RECK (Reversion-inducing cysteine-rich protein with Kazal motifs) in Gallus gallus

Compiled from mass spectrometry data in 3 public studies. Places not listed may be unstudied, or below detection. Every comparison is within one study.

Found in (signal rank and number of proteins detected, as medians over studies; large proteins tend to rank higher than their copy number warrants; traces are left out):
- bursa of Fabricius (Gallus gallus with Reticuloendotheliosis virus) [no. 1700 of 5600 (1 study)]
- chondrogenic micromass culture [no. 4100 of 5900 (1 study)]

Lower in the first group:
- day 6 vs day 1 of chondrogenic culture — chondrogenic micromass cultures from chicken embryonic limb bud chondroprogenitor cells — 1.9-fold (n=3)

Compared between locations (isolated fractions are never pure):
- migrasomes (collagen) vs cell body — Gallus gallus embryo cells — 3.5-fold higher (n=3)
- migrasomes (trypsin) vs cell body — Gallus gallus embryo cells — 2.7-fold higher (n=2)